== Homo sapiens TRIM63 – E3 ubiquitin-protein ligase TRIM63 [Q969Q1] ==

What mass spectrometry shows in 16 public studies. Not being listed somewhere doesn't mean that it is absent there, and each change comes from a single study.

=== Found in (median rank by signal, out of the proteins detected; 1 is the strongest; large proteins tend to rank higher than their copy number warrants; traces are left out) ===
* myocardium; rank 2700 of 6000 (1 study)
* interventricular septum; rank 2600 of 5400 (1 study)
* soleus muscle; rank 2200 of 3600 (1 study)
* left ventricle; rank 2600 of 5000 (3 studies, 2400 to 2600)
* cardiac organoids; rank 2800 of 5000 (2 studies, 1900 to 3800)
* heart left ventricle; rank 3400 of 6800 (2 studies, 3300 to 3500)
* right atrium; rank 3200 of 5200 (2 studies, 2900 to 3400)
* SK-MEL-28 cells; rank 4800 of 11000 (1 study)
* left atrium; rank 3600 of 5300 (1 study)

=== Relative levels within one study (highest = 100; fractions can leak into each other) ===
* RPMI-7951 cells 100, SK-MEL-3 cells 35, G-361 cells 21, SH-4 cells 14, down to SK-MEL-1 cells 10

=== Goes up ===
* human pluripotent stem cell-derived cardiac organoids (DM-matured) with corrected DSP gene | INCB054329 vs vehicle in DSP-corrected organoids | 1.6x (n=4)
* human iPSC-derived cardiomyocytes | day 60 vs day 5 of maturation, wild type | 55x (n=3)
* human iPSC-derived cardiomyocytes | day 60 vs day 5 of maturation, cTnC D65A mutant | 42x (n=3)

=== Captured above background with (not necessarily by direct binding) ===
* streptavidin pull-downs from human cells with doxycycline-induced NRAS Q61R expression after 14 days of senescence induction | 673A-MA probe pull-down vs DMSO no-probe control | quantified only in 673A-MA probe (n=4)

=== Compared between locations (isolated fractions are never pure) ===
* human heart tissue biopsies from patients undergoing mitral valve surgery | left atrium vs left ventricle | 2.3x lower (n=3)

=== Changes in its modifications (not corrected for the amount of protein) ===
* K291 ubiquitylation (GlyGly on lysine) (Q969Q1): left atrial appendage tissue of patients undergoing cardiac valve surgery | atrial fibrillation vs sinus rhythm | 2.4x lower (n=3)